# Homo sapiens ATP8B4, Probable phospholipid-transporting ATPase IM

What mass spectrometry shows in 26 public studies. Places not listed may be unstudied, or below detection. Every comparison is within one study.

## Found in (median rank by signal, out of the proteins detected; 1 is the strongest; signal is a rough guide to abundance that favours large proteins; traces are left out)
* inner limiting membrane	no. 53 of 670 (1 study)
* CD34+ bone marrow cells	no. 550 of 4100 (1 study)
* peripheral blood leukemia cells	no. 880 of 5600 (3 studies, 430 to 1600)
* peripheral blood AML blasts	no. 980 of 5500 (1 study)
* AML blasts	no. 1500 of 5800 (2 studies, 660 to 2300)
* blood neutrophils	no. 2000 of 3900 (6 studies, 940 to 2500)
* low-density neutrophils	no. 1800 of 3200 (1 study)
* KBM-7 cells	no. 3000 of 7500 (1 study)
* OCI-AML3 cells	no. 2800 of 5200 (2 studies, 2300 to 3400)
* neutrophils	no. 2700 of 4100 (2 studies, 2000 to 3400)
* U-937 cells	no. 3800 of 6500 (2 studies, 3500 to 4100)
* iPSC-derived macrophages	no. 4700 of 9100 (1 study)
* iPSC-derived microglia	no. 4000 of 6500 (1 study)
* mobilized peripheral blood CD34+ cells	no. 5500 of 8300 (1 study)

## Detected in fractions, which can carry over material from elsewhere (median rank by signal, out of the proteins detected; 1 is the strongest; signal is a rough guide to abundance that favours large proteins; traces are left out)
* angular gyrus, sarkosyl-insoluble fraction	no. 840 of 4000 (1 study)

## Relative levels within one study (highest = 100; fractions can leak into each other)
* TALL-104 cells 100, SEM cells 97, Kasumi-10 cells 39, KOPN-8 cells 29, down to COG-LL-394h cells 8

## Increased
* crenolanib plus HPI-1 combination vs DMSO control, in human MOLM-14 acute myeloid leukemia cells: 1.6-fold (n=3)
* 100 nM crenolanib vs DMSO control, in extracellular vesicles secreted by human MOLM-14 acute myeloid leukemia cells: 1.4-fold (n=3)
* 10 nM crenolanib plus 50 nM HPI-1 vs DMSO control, in extracellular vesicles secreted by human MOLM-14 acute myeloid leukemia cells: 1.5-fold (n=3)

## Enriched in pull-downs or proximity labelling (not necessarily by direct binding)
* BLK-miniTurbo pull-down vs GFP-miniTurbo, both DMSO, in streptavidin pull-downs of miniTurbo proximity labelling in human KBM7 cells: 2.1-fold (n=3)
* APH1A-miniTurbo pull-down vs GFP-miniTurbo, both DMSO, in streptavidin pull-downs of miniTurbo proximity labelling in human KBM7 cells: 2.4-fold (n=3)